== Small ribosomal subunit protein uS14c (rps14) in Phaeodactylum tricornutum ==

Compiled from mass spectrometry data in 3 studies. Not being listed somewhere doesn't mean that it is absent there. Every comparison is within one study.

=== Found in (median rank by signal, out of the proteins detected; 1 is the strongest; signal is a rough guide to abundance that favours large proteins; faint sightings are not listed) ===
• cultured cells | rank 1300 of 3800 (3 studies, 350 to 2600)
• cultured cells (Phaeodactylum tricornutum with Marinobacter sp.) | rank 2400 of 4300 (1 study)
• cultured cells (Phaeodactylum tricornutum with Rhodophyticola sp.) | rank 2600 of 4600 (1 study)